## pof10, F-box/WD repeat-containing protein pof10 in Schizosaccharomyces pombe [Q9P7W4]

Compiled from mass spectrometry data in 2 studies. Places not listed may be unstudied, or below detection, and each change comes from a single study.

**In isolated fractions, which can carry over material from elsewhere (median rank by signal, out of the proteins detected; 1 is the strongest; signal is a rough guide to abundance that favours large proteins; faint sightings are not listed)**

  cultured cells, culture medium  rank 740 of 2800 (1 study)

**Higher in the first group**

  phosphate-free medium for 4 h vs before starvation — Schizosaccharomyces pombe whole-cell lysates — 1.4x
  phosphate-free medium for 8 h vs before starvation — Schizosaccharomyces pombe whole-cell lysates — 1.6x
  phosphate-free medium for 12 h vs before starvation — Schizosaccharomyces pombe whole-cell lysates — 1.7x
  phosphate-free medium for 24 h vs before starvation — Schizosaccharomyces pombe whole-cell lysates — 2.1x